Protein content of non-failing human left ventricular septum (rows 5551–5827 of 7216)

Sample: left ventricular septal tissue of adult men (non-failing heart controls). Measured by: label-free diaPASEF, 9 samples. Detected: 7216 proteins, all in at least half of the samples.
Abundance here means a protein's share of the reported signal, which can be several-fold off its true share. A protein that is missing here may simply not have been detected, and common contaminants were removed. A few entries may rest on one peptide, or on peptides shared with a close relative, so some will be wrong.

| symbol | protein | abundance (ppm) | seen in |
| --- | --- | --- | --- |
| ADAM9 | Disintegrin and metalloproteinase domain-containing protein 9 | 5.7 | 9/9 |
| PAWR | PRKC apoptosis WT1 regulator protein | 5.7 | 9/9 |
| BMP2K | BMP-2-inducible protein kinase | 5.7 | 9/9 |
| STAG2 | Cohesin subunit SA-2 | 5.7 | 9/9 |
| PAPLN | Papilin | 5.7 | 9/9 |
| FBXO7 | F-box only protein 7 | 5.7 | 9/9 |
| CEP170B | Centrosomal protein of 170 kDa protein B | 5.7 | 8/9 |
| SDC4 | Syndecan-4 | 5.7 | 9/9 |
| ANKS1A | Ankyrin repeat and SAM domain-containing protein 1A | 5.7 | 9/9 |
| DNAJC2 | DnaJ homolog subfamily C member 2 | 5.7 | 9/9 |
| SLC67A1 | Solute carrier family 67 member A1 | 5.7 | 9/9 |
| RNF207 | RING finger protein 207 | 5.6 | 9/9 |
| SH3PXD2B | SH3 and PX domain-containing protein 2B | 5.6 | 9/9 |
| STX2 | Syntaxin-2 | 5.6 | 9/9 |
| TP53RK | EKC/KEOPS complex subunit TP53RK | 5.6 | 9/9 |
| SEC24A | Protein transport protein Sec24A | 5.6 | 9/9 |
| HVCN1 | Voltage-gated hydrogen channel 1 | 5.6 | 9/9 |
| KBTBD12 | Kelch repeat and BTB domain-containing protein 12 | 5.6 | 9/9 |
| GLCE | D-glucuronyl C5-epimerase | 5.6 | 9/9 |
| RBBP5 | Retinoblastoma-binding protein 5 | 5.6 | 9/9 |
| TCOF1 | Treacle protein | 5.6 | 9/9 |
| PPP1R11 | E3 ubiquitin-protein ligase PPP1R11 | 5.6 | 9/9 |
| PNPLA4 | Patatin-like phospholipase domain-containing protein 4 | 5.6 | 9/9 |
| PECR | Peroxisomal trans-2-enoyl-CoA reductase | 5.6 | 8/9 |
| GDPGP1 | GDP-D-glucose phosphorylase 1 | 5.6 | 9/9 |
| GTF2A1 | Transcription initiation factor IIA subunit 1 | 5.6 | 8/9 |
| CLCN4 | H(+)/Cl(-) exchange transporter 4 | 5.6 | 9/9 |
| HDAC3 | Histone deacetylase 3 | 5.6 | 9/9 |
| EGR1 | Early growth response protein 1 | 5.6 | 9/9 |
| ARHGAP25 | Rho GTPase-activating protein 25 | 5.6 | 9/9 |
| TSPAN4 | Tetraspanin-4 | 5.6 | 8/9 |
| HDAC6 | Protein deacetylase HDAC6 | 5.6 | 9/9 |
| MOSPD2 | Motile sperm domain-containing protein 2 | 5.6 | 9/9 |
| NINJ1 | Ninjurin-1 | 5.6 | 9/9 |
| PACS2 | Phosphofurin acidic cluster sorting protein 2 | 5.6 | 9/9 |
| NT5DC2 | 5'-nucleotidase domain-containing protein 2 | 5.6 | 9/9 |
| GDPD1 | Lysophospholipase D GDPD1 | 5.6 | 9/9 |
| AMY1B/AMY1C/AMY1A | Alpha-amylase 1B | 5.6 | 7/9 |
| IGFBP2 | Insulin-like growth factor-binding protein 2 | 5.6 | 8/9 |
| DHRS3 | Short-chain dehydrogenase/reductase 3 | 5.6 | 9/9 |
| FILIP1L | Filamin A-interacting protein 1-like | 5.6 | 9/9 |
| ANKZF1 | tRNA endonuclease ANKZF1 | 5.6 | 9/9 |
| NGRN | Neugrin | 5.6 | 9/9 |
| NF2 | Merlin | 5.5 | 9/9 |
| ZHX2 | Zinc fingers and homeoboxes protein 2 | 5.5 | 9/9 |
| LZTFL1 | Leucine zipper transcription factor-like protein 1 | 5.5 | 8/9 |
| SLC33A1 | Acetyl-coenzyme A transporter 1 | 5.5 | 9/9 |
| MEF2A | Myocyte-specific enhancer factor 2A | 5.5 | 9/9 |
| AAR2 | Protein AAR2 homolog | 5.5 | 9/9 |
| IBTK | Inhibitor of Bruton tyrosine kinase | 5.5 | 9/9 |
| RCBTB1 | RCC1 and BTB domain-containing protein 1 | 5.5 | 9/9 |
| GGA1 | ADP-ribosylation factor-binding protein GGA1 | 5.5 | 9/9 |
| SLC35B1 | Solute carrier family 35 member B1 | 5.5 | 9/9 |
| PTN | Pleiotrophin | 5.5 | 9/9 |
| CCDC9 | Coiled-coil domain-containing protein 9 | 5.5 | 9/9 |
| SPHK2 | Sphingosine kinase 2 | 5.5 | 8/9 |
| TSR2 | Pre-rRNA-processing protein TSR2 homolog | 5.5 | 9/9 |
| HSD17B7 | 3-keto-steroid reductase/17-beta-hydroxysteroid dehydrogenase 7 | 5.5 | 9/9 |
| CDA | Cytidine deaminase | 5.5 | 8/9 |
| ZBTB16 | Zinc finger and BTB domain-containing protein 16 | 5.5 | 9/9 |
| RIGI | Antiviral innate immune response receptor RIG-I | 5.5 | 9/9 |
| PALS2 | Protein PALS2 | 5.5 | 8/9 |
| DNAJC9 | DnaJ homolog subfamily C member 9 | 5.5 | 9/9 |
| PRPF38B | Pre-mRNA-splicing factor 38B | 5.5 | 9/9 |
| RNF121 | E3 ubiquitin ligase RNF121 | 5.5 | 9/9 |
| PIGU | GPI-anchor transamidase component PIGU | 5.5 | 9/9 |
| IDI1 | Isopentenyl-diphosphate Delta-isomerase 1 | 5.5 | 9/9 |
| DENND1B | DENN domain-containing protein 1B | 5.5 | 9/9 |
| HAPLN3 | Hyaluronan and proteoglycan link protein 3 | 5.5 | 8/9 |
| C1RL | Complement C1r subcomponent-like protein | 5.5 | 9/9 |
| GRB14 | Growth factor receptor-bound protein 14 | 5.4 | 9/9 |
| ABI2 | Abl interactor 2 | 5.4 | 9/9 |
| WDR6 | tRNA (34-2'-O)-methyltransferase regulator WDR6 | 5.4 | 9/9 |
| FETUB | Fetuin-B | 5.4 | 9/9 |
| ARSD | Arylsulfatase D | 5.4 | 9/9 |
| CSTF2T | Cleavage stimulation factor subunit 2 tau variant | 5.4 | 9/9 |
| GNB1L | Guanine nucleotide-binding protein subunit beta-like protein 1 | 5.4 | 9/9 |
| PITPNM1 | Membrane-associated phosphatidylinositol transfer protein 1 | 5.4 | 9/9 |
| ARMCX6 | Protein ARMCX6 | 5.4 | 9/9 |
| THOC6 | THO complex subunit 6 | 5.4 | 9/9 |
| TMBIM1 | Protein lifeguard 3 | 5.4 | 9/9 |
| MAMDC2 | MAM domain-containing protein 2 | 5.4 | 9/9 |
| CDK9 | Cyclin-dependent kinase 9 | 5.4 | 9/9 |
| IL33 | Interleukin-33 | 5.4 | 9/9 |
| BUD31 | Protein BUD31 homolog | 5.4 | 9/9 |
| ACSM5 | Acyl-coenzyme A synthetase ACSM5, mitochondrial | 5.4 | 9/9 |
| GDAP1 | Ganglioside-induced differentiation-associated protein 1 | 5.4 | 9/9 |
| SMNDC1 | Survival of motor neuron-related-splicing factor 30 | 5.4 | 9/9 |
| CXorf38 | Uncharacterized protein CXorf38 | 5.4 | 9/9 |
| AKAP8L | A-kinase anchor protein 8-like | 5.4 | 9/9 |
| CASZ1 | Zinc finger protein castor homolog 1 | 5.4 | 8/9 |
| MAEA | E3 ubiquitin-protein transferase MAEA | 5.4 | 9/9 |
| MLH1 | DNA mismatch repair protein Mlh1 | 5.4 | 9/9 |
| MAN2A2 | Alpha-mannosidase 2x | 5.4 | 8/9 |
| ABCA5 | Cholesterol transporter ABCA5 | 5.4 | 9/9 |
| RANBP9 | Ran-binding protein 9 | 5.4 | 9/9 |
| HACD2 | Very-long-chain (3R)-3-hydroxyacyl-CoA dehydratase 2 | 5.4 | 9/9 |
| TBC1D8 | TBC1 domain family member 8 | 5.4 | 9/9 |
| CDC42EP3 | Cdc42 effector protein 3 | 5.4 | 8/9 |
| NELFE | Negative elongation factor E | 5.4 | 9/9 |
| FAM169A | Soluble lamin-associated protein of 75 kDa | 5.4 | 9/9 |
| GLRX2 | Glutaredoxin-2, mitochondrial | 5.4 | 9/9 |
| TRADD | Tumor necrosis factor receptor type 1-associated DEATH domain protein | 5.4 | 9/9 |
| YAF2 | YY1-associated factor 2 | 5.4 | 9/9 |
| PELP1 | Proline-, glutamic acid- and leucine-rich protein 1 | 5.4 | 9/9 |
| DENND4B | DENN domain-containing protein 4B | 5.4 | 9/9 |
| CPM | Carboxypeptidase M | 5.4 | 9/9 |
| DCLK2 | Serine/threonine-protein kinase DCLK2 | 5.4 | 9/9 |
| ACAP2 | Arf-GAP with coiled-coil, ANK repeat and PH domain-containing protein 2 | 5.4 | 9/9 |
| MTO1 | 5-taurinomethyluridine-[tRNA] synthase subunit MTO1, mitochondrial | 5.4 | 9/9 |
| GID8 | Glucose-induced degradation protein 8 homolog | 5.3 | 9/9 |
| NKIRAS1 | NF-kappa-B inhibitor-interacting Ras-like protein 1 | 5.3 | 9/9 |
| SPTLC2 | Serine palmitoyltransferase 2 | 5.3 | 9/9 |
| SUGCT | Succinyl-CoA:glutarate CoA-transferase | 5.3 | 9/9 |
| GALK2 | N-acetylgalactosamine kinase | 5.3 | 9/9 |
| AGFG2 | Arf-GAP domain and FG repeat-containing protein 2 | 5.3 | 9/9 |
| MST1 | Hepatocyte growth factor-like protein | 5.3 | 9/9 |
| KHDRBS3 | KH domain-containing, RNA-binding, signal transduction-associated protein 3 | 5.3 | 8/9 |
| CCL18 | C-C motif chemokine 18 | 5.3 | 8/9 |
| NFIC | Nuclear factor 1 C-type | 5.3 | 9/9 |
| THUMPD3 | tRNA (guanine(6)-N(2))-methyltransferase THUMP3 | 5.3 | 9/9 |
| DGKZ | Diacylglycerol kinase zeta | 5.3 | 9/9 |
| PRPF3 | U4/U6 small nuclear ribonucleoprotein Prp3 | 5.3 | 9/9 |
| KLHL9 | Kelch-like protein 9 | 5.3 | 9/9 |
| YLPM1 | YLP motif-containing protein 1 | 5.3 | 9/9 |
| TPK1 | Thiamine pyrophosphokinase 1 | 5.3 | 9/9 |
| SRP19 | Signal recognition particle 19 kDa protein | 5.3 | 9/9 |
| SFT2D2 | Vesicle transport protein SFT2B | 5.3 | 7/9 |
| LARP4B | La-related protein 4B | 5.3 | 8/9 |
| HAT1 | Histone acetyltransferase type B catalytic subunit | 5.3 | 9/9 |
| BID | BH3-interacting domain death agonist | 5.3 | 9/9 |
| GBA1 | Lysosomal acid glucosylceramidase | 5.3 | 9/9 |
| CCZ1B/CCZ1 | Vacuolar fusion protein CCZ1 homolog B | 5.3 | 9/9 |
| HMOX1 | Heme oxygenase 1 | 5.3 | 7/9 |
| VWA5A | von Willebrand factor A domain-containing protein 5A | 5.3 | 9/9 |
| F13B | Coagulation factor XIII B chain | 5.3 | 9/9 |
| DCK | Deoxycytidine kinase | 5.3 | 9/9 |
| ATXN7L3B | Ataxin-7-like protein 3B | 5.3 | 5/9 |
| MINDY2 | Ubiquitin carboxyl-terminal hydrolase MINDY-2 | 5.3 | 9/9 |
| NGFR | Tumor necrosis factor receptor superfamily member 16 | 5.2 | 9/9 |
| SYVN1 | E3 ubiquitin-protein ligase synoviolin | 5.2 | 9/9 |
| CCDC8 | Coiled-coil domain-containing protein 8 | 5.2 | 9/9 |
| LYRM9 | LYR motif-containing protein 9 | 5.2 | 9/9 |
| IGHV3-38-3 | Probable non-functional immunoglobulin heavy variable 3-38-3 | 5.2 | 6/9 |
| CNOT9 | CCR4-NOT transcription complex subunit 9 | 5.2 | 9/9 |
| PIGR | Polymeric immunoglobulin receptor | 5.2 | 9/9 |
| SLC16A2 | Monocarboxylate transporter 8 | 5.2 | 7/9 |
| MOG | Myelin-oligodendrocyte glycoprotein | 5.2 | 7/9 |
| MIDEAS | Mitotic deacetylase-associated SANT domain protein | 5.2 | 8/9 |
| DOHH | Deoxyhypusine hydroxylase | 5.2 | 9/9 |
| REPS2 | RalBP1-associated Eps domain-containing protein 2 | 5.2 | 9/9 |
| CFDP1 | Craniofacial development protein 1 | 5.2 | 9/9 |
| MRTO4 | mRNA turnover protein 4 homolog | 5.2 | 9/9 |
| SLC25A21 | Mitochondrial 2-oxodicarboxylate carrier | 5.2 | 9/9 |
| ZFAND1 | AN1-type zinc finger protein 1 | 5.2 | 9/9 |
| PEBP4 | Phosphatidylethanolamine-binding protein 4 | 5.2 | 8/9 |
| AGPAT5 | 1-acyl-sn-glycerol-3-phosphate acyltransferase epsilon | 5.2 | 9/9 |
| BCAS3 | BCAS3 microtubule associated cell migration factor | 5.2 | 9/9 |
| RAPGEF1 | Rap guanine nucleotide exchange factor 1 | 5.2 | 9/9 |
| IGLC7 | Immunoglobulin lambda constant 7 | 5.2 | 7/9 |
| ASPA | Aspartoacylase | 5.2 | 9/9 |
| NDE1 | Nuclear distribution protein nudE homolog 1 | 5.2 | 9/9 |
| ELF1 | ETS-related transcription factor Elf-1 | 5.2 | 9/9 |
| EIF1AD | Probable RNA-binding protein EIF1AD | 5.2 | 8/9 |
| ILRUN | Protein ILRUN | 5.2 | 9/9 |
| TMEM38A | Trimeric intracellular cation channel type A | 5.2 | 9/9 |
| TRIM4 | E3 ubiquitin-protein ligase TRIM4 | 5.2 | 9/9 |
| GTF2H4 | General transcription factor IIH subunit 4 | 5.2 | 8/9 |
| FCGR2C | Low affinity immunoglobulin gamma Fc region receptor II-c | 5.2 | 9/9 |
| SMG9 | Nonsense-mediated mRNA decay factor SMG9 | 5.2 | 9/9 |
| RBM12B | RNA-binding protein 12B | 5.2 | 9/9 |
| ZFTRAF1 | Zinc finger TRAF-type-containing protein 1 | 5.2 | 9/9 |
| CDC27 | Cell division cycle protein 27 homolog | 5.2 | 9/9 |
| ZDHHC5 | Palmitoyltransferase ZDHHC5 | 5.2 | 9/9 |
| SF3B5 | Splicing factor 3B subunit 5 | 5.2 | 9/9 |
| BTN2A1 | Butyrophilin subfamily 2 member A1 | 5.2 | 9/9 |
| HMG20A | High mobility group protein 20A | 5.2 | 8/9 |
| MAP3K6 | Mitogen-activated protein kinase kinase kinase 6 | 5.2 | 9/9 |
| GTPBP4 | GTP-binding protein 4 | 5.2 | 9/9 |
| ALCAM | CD166 antigen | 5.2 | 9/9 |
| COLGALT2 | Procollagen galactosyltransferase 2 | 5.2 | 7/9 |
| ACSL5 | Long-chain-fatty-acid--CoA ligase 5 | 5.2 | 9/9 |
| SRPX | Sushi repeat-containing protein SRPX | 5.2 | 9/9 |
| HIP1R | Huntingtin-interacting protein 1-related protein | 5.2 | 9/9 |
| PEX12 | Peroxisome assembly protein 12 | 5.2 | 9/9 |
| REEP6 | Receptor expression-enhancing protein 6 | 5.1 | 9/9 |
| TUBGCP4 | Gamma-tubulin complex component 4 | 5.1 | 9/9 |
| NUDT15 | Nucleotide triphosphate diphosphatase NUDT15 | 5.1 | 9/9 |
| CD209 | CD209 antigen | 5.1 | 9/9 |
| ABCD4 | Lysosomal cobalamin transporter ABCD4 | 5.1 | 9/9 |
| MED18 | Mediator of RNA polymerase II transcription subunit 18 | 5.1 | 9/9 |
| STAT2 | Signal transducer and activator of transcription 2 | 5.1 | 9/9 |
| BRIX1 | Ribosome biogenesis protein BRX1 homolog | 5.1 | 9/9 |
| GOLGA1 | Golgin subfamily A member 1 | 5.1 | 9/9 |
| NOSIP | Nitric oxide synthase-interacting protein | 5.1 | 9/9 |
| NUDT4B | Diphosphoinositol polyphosphate phosphohydrolase NUDT4B | 5.1 | 8/9 |
| CEP170 | Centrosomal protein of 170 kDa | 5.1 | 9/9 |
| DNLZ | DNL-type zinc finger protein | 5.1 | 9/9 |
| COL8A1 | Collagen alpha-1(VIII) chain | 5.1 | 9/9 |
| WTAP | Pre-mRNA-splicing regulator WTAP | 5.1 | 8/9 |
| POLR2K | DNA-directed RNA polymerases I, II, and III subunit RPABC4 | 5.1 | 9/9 |
| TELO2 | Telomere length regulation protein TEL2 homolog | 5.1 | 9/9 |
| GPKOW | G-patch domain and KOW motifs-containing protein | 5.1 | 9/9 |
| THBS3 | Thrombospondin-3 | 5.1 | 9/9 |
| TSPAN7 | Tetraspanin-7 | 5.1 | 9/9 |
| TRIT1 | tRNA dimethylallyltransferase | 5.1 | 9/9 |
| TNFAIP2 | Tumor necrosis factor alpha-induced protein 2 | 5.1 | 9/9 |
| ASNS | Asparagine synthetase [glutamine-hydrolyzing] | 5.1 | 9/9 |
| EPHA2 | Ephrin type-A receptor 2 | 5.1 | 9/9 |
| PANX1 | Pannexin-1 | 5.1 | 9/9 |
| SLC25A23 | Mitochondrial adenyl nucleotide antiporter SLC25A23 | 5.1 | 8/9 |
| CDK5RAP1 | Mitochondrial tRNA methylthiotransferase CDK5RAP1 | 5.1 | 9/9 |
| UBAC2 | Ubiquitin-associated domain-containing protein 2 | 5.1 | 8/9 |
| TMEM147 | BOS complex subunit TMEM147 | 5.1 | 9/9 |
| MAD2L1BP | MAD2L1-binding protein | 5.1 | 9/9 |
| PPP1R3D | Protein phosphatase 1 regulatory subunit 3D | 5.1 | 9/9 |
| PARP4 | Protein mono-ADP-ribosyltransferase PARP4 | 5.1 | 9/9 |
| MCM3AP | Germinal-center associated nuclear protein | 5.1 | 9/9 |
| TMTC3 | Protein O-mannosyl-transferase TMTC3 | 5.1 | 9/9 |
| LUZP1 | Leucine zipper protein 1 | 5.1 | 9/9 |
| KLHL22 | Kelch-like protein 22 | 5.1 | 9/9 |
| CPXM2 | Inactive carboxypeptidase-like protein X2 | 5.1 | 8/9 |
| AFAP1L1 | Actin filament-associated protein 1-like 1 | 5.1 | 9/9 |
| MROH1 | Maestro heat-like repeat-containing protein family member 1 | 5.1 | 9/9 |
| NACC1 | Nucleus accumbens-associated protein 1 | 5.1 | 9/9 |
| SYNE3 | Nesprin-3 | 5 | 9/9 |
| CD2BP2 | CD2 antigen cytoplasmic tail-binding protein 2 | 5 | 8/9 |
| ATG4A | Cysteine protease ATG4A | 5 | 9/9 |
| C15orf40 | UPF0235 protein C15orf40 | 5 | 9/9 |
| RCBTB2 | RCC1 and BTB domain-containing protein 2 | 5 | 9/9 |
| TGFB2 | Transforming growth factor beta-2 proprotein | 5 | 9/9 |
| EML3 | Echinoderm microtubule-associated protein-like 3 | 5 | 9/9 |
| TACC1 | Transforming acidic coiled-coil-containing protein 1 | 5 | 9/9 |
| SLC1A4 | Neutral amino acid transporter A | 5 | 9/9 |
| RAI14 | Ankycorbin | 5 | 9/9 |
| INPP5K | Inositol polyphosphate 5-phosphatase K | 5 | 9/9 |
| AKAP7 | A-kinase anchor protein 7 isoform gamma | 5 | 9/9 |
| PES1 | Pescadillo homolog | 5 | 9/9 |
| TMEM201 | Transmembrane protein 201 | 5 | 9/9 |
| MICALL1 | MICAL-like protein 1 | 5 | 9/9 |
| COPZ2 | Coatomer subunit zeta-2 | 5 | 9/9 |
| GPRIN3 | G protein-regulated inducer of neurite outgrowth 3 | 5 | 9/9 |
| PTEN | Phosphatidylinositol 3,4,5-trisphosphate 3-phosphatase and dual-specificity protein phosphatase PTEN | 5 | 9/9 |
| LDAH | Lipid droplet-associated hydrolase | 5 | 9/9 |
| PYROXD1 | Pyridine nucleotide-disulfide oxidoreductase domain-containing protein 1 | 5 | 9/9 |
| RENBP | N-acylglucosamine 2-epimerase | 5 | 9/9 |
| B4GAT1 | Beta-1,4-glucuronyltransferase 1 | 5 | 9/9 |
| PLAT | Tissue-type plasminogen activator | 5 | 9/9 |
| FBXO42 | F-box only protein 42 | 5 | 9/9 |
| KLHL21 | Kelch-like protein 21 | 5 | 9/9 |
| BOD1 | Biorientation of chromosomes in cell division protein 1 | 5 | 9/9 |
| SLC25A14 | Brain mitochondrial carrier protein 1 | 5 | 9/9 |
| NCKIPSD | NCK-interacting protein with SH3 domain | 5 | 9/9 |
| KTI12 | Protein KTI12 homolog | 5 | 9/9 |
| C9orf72 | Guanine nucleotide exchange factor C9orf72 | 5 | 9/9 |
| TP53I11 | Tumor protein p53-inducible protein 11 | 5 | 9/9 |
| LARP7 | La-related protein 7 | 5 | 9/9 |
| RILPL2 | RILP-like protein 2 | 5 | 6/9 |
| IGLV3-1 | Immunoglobulin lambda variable 3-1 | 5 | 8/9 |
| LZTR1 | Leucine-zipper-like transcriptional regulator 1 | 5 | 9/9 |
| NXF1 | Nuclear RNA export factor 1 | 5 | 9/9 |
| ABRA | Actin-binding Rho-activating protein | 5 | 8/9 |
| C15orf61 | Uncharacterized protein C15orf61 | 5 | 9/9 |
| ADAMTS1 | A disintegrin and metalloproteinase with thrombospondin motifs 1 | 5 | 9/9 |
| CASP4 | Caspase-4 | 5 | 9/9 |
| XPC | DNA repair protein complementing XP-C cells | 5 | 9/9 |
| DPP8 | Dipeptidyl peptidase 8 | 5 | 9/9 |
| KDM3B | Lysine-specific demethylase 3B | 5 | 9/9 |
| OLFML3 | Olfactomedin-like protein 3 | 4.9 | 9/9 |
| FAR1 | Fatty acyl-CoA reductase 1 | 4.9 | 9/9 |
| UBXN7 | UBX domain-containing protein 7 | 4.9 | 9/9 |
| MX1 | Interferon-induced GTP-binding protein Mx1 | 4.9 | 9/9 |
| NTAQ1 | Protein N-terminal glutamine amidohydrolase | 4.9 | 9/9 |
| ADAM15 | Disintegrin and metalloproteinase domain-containing protein 15 | 4.9 | 9/9 |
| SFT2D3 | Vesicle transport protein SFT2C | 4.9 | 9/9 |
| ATG13 | Autophagy-related protein 13 | 4.9 | 8/9 |
| PARD3 | Partitioning defective 3 homolog | 4.9 | 9/9 |